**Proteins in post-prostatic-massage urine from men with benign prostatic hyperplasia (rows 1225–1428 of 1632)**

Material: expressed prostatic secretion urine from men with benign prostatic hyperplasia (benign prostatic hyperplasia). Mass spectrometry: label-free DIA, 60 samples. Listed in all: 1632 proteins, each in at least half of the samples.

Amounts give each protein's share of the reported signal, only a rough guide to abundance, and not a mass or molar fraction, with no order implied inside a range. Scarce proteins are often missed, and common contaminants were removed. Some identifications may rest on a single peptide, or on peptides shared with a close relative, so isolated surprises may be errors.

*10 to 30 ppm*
ABI3BP [Q7Z7G0]
ACAT2 [Q9BWD1]
ADGRL2 [O95490]
ADSS2 [P30520]
AGL [P35573]
AHCYL1/AHCYL2 [O43865]
AHNAK [Q09666]
ALDH1L1 [O75891]
ALDH6A1 [Q02252]
ANXA6 [P08133]
ARFIP1 [P53367]
ARG1 [P05089]
ARL15 [Q9NXU5]
ARL8A [Q96BM9]
ARSB [P15848]
ATIC [P31939]
ATP5F1B [P06576]
ATP6AP1 [Q15904]
ATP6V0A1 [Q93050]
ATP6V1C1 [P21283]
ATP8A1 [Q9Y2Q0]
ATP9A [O75110]
B3GNT2 [Q9NY97]
BAIAP2L1 [Q9UHR4]
BPIFB1 [Q8TDL5]
C11orf54 [Q9H0W9]
C1QC [P02747]
C1R [P00736]
C2 [P06681]
C5 [P01031]
C8B [P07358]
CAND1 [Q86VP6]
CAPZA1 [P52907]
CAST [P20810]
CCS [O14618]
CCT5 [P48643]
CCT6A [P40227]
CD276 [Q5ZPR3]
CD2AP [Q9Y5K6]
CD81 [P60033]
CD99L2 [Q8TCZ2]
CDH20 [Q9HBT6]
CEACAM7 [Q14002]
CHIT1 [Q13231]
CHMP6 [Q96FZ7]
CLIC1 [O00299]
COL28A1 [Q2UY09]
COL7A1 [Q02388]
COPA [P53621]
CPB1 [P15086]
CPXM2 [Q8N436]
CRB2 [Q5IJ48]
CTHRC1 [Q96CG8]
CTSO [P43234]
CXCL12 [P48061]
CYB561 [P49447]
CYCS [P99999]
DARS1 [P14868]
DDR2 [Q16832]
DDX3X/DDX3Y/DDX4 [O00571]
DHRS11 [Q6UWP2]
DYNC1H1 [Q14204]
EDA2R [Q9HAV5]
EEF1G [P26641]
EHD1 [Q9H4M9]
EMILIN1 [Q9Y6C2]
EPCAM [P16422]
EPS8 [Q12929]
EPS8L1 [Q8TE68]
F10 [P00742]
F11 [P03951]
F5 [P12259]
FAM177A1 [Q8N128]
FCAMR [Q8WWV6]
FDPS [P14324]
FLOT2 [Q14254]
GALNT2 [Q10471]
GALT [P07902]
GCHFR [P30047]
GFPT1 [Q06210]
GINM1 [Q9NU53]
GMDS [O60547]
GMFB [P60983]
GMFG [O60234]
GMPPB [Q9Y5P6]
GNPDA1 [P46926]
GP1BA [P07359]
GPC4 [O75487]
GPRC5A [Q8NFJ5]
GPX4 [P36969]
GSTM3 [P21266]
H4C1 [P62805]
HBEGF [Q99075]
HINT3 [Q9NQE9]
HNRNPD [Q14103]
HNRNPK [P61978]
HPGD [P15428]
HPN [P05981]
HSPH1 [Q92598]
HYOU1 [Q9Y4L1]
IFNAR1 [P17181]
IL10RB [Q08334]
IMPDH2 [P12268]
INHBB [P09529]
IQGAP1 [P46940]
ITGAM [P11215]
ITGB2 [P05107]
IVL [P07476]
JAG1 [P78504]
KCTD12 [Q96CX2]
KIF12 [Q96FN5]
KIF5B [P33176]
KIT [P10721]
KL [Q9UEF7]
LAMA2 [P24043]
LAYN [Q6UX15]
LNPEP [Q9UIQ6]
LPL [P06858]
LRP3 [O75074]
LRRC47 [Q8N1G4]
MAN2A1 [Q16706]
MASP1 [P48740]
MEP1A [Q16819]
MLEC [Q14165]
MVB12B [Q9H7P6]
MVD [P53602]
MYL12B/MYL12A [O14950]
MYO1C [O00159]
MYO1D [O94832]
MYO5C [Q9NQX4]
NARS1 [O43776]
NCAM2 [O15394]
NCR3LG1 [Q68D85]
NIT2 [Q9NQR4]
NRCAM [Q92823]
NT5E [P21589]
NUBP1 [P53384]
PABPC1 [P11940]
PACSIN3 [Q9UKS6]
PAH [P00439]
PCDH9 [Q9HC56]
PCDHA3 [Q9Y5H8]
PLOD1 [Q02809]
PLS3 [P13797]
PPL [O60437]
PPP1CB [P62140]
PRND [Q9UKY0]
PROM2 [Q8N271]
PSAT1 [Q9Y617]
PSMB5 [P28074]
PSMC2 [P35998]
PSMC3 [P17980]
PSMD9 [O00233]
QDPR [P09417]
RAB35 [Q15286]
RAB4A [P20338]
RACK1 [P63244]
RAP2A/RAP2B/RAP2C [P10114]
RNASE6 [Q93091]
RPL22 [P35268]
RPS12 [P25398]
RPS16 [P62249]
RPS20 [P60866]
RPS28 [P62857]
RYK [P34925]
SCIN [Q9Y6U3]
SCRN1 [Q12765]
SEC14L2 [O76054]
SEMA3C [Q99985]
SEPHS2 [Q99611]
SLC12A2 [P55011]
SLC22A2 [O15244]
SLC31A1 [O15431]
SLC36A2 [Q495M3]
SLC3A2 [P08195]
SLC6A19 [Q695T7]
SLK [Q9H2G2]
SMIM5 [Q71RC9]
SNX3 [O60493]
SPARC [P09486]
SPOCK3 [Q9BQ16]
SPP2 [Q13103]
STAB1 [Q9NY15]
STAT3 [P40763]
STEAP2 [Q8NFT2]
SULT2B1 [O00204]
TBC1D10A [Q9BXI6]
TKFC [Q3LXA3]
TMED3 [Q9Y3Q3]
TMEM109 [Q9BVC6]
TNFRSF19 [Q9NS68]
TNFRSF1A [P19438]
TNRC18 [O15417]
TSN [Q15631]
TSPAN1 [O60635]
TTC38 [Q5R3I4]
TUBA4A [P68366]
TYRO3 [Q06418]
UBA6 [A0AVT1]
USP14 [P54578]
USP5 [P45974]
USP7 [Q93009]
XYLT2 [Q9H1B5]
YES1 [P07947]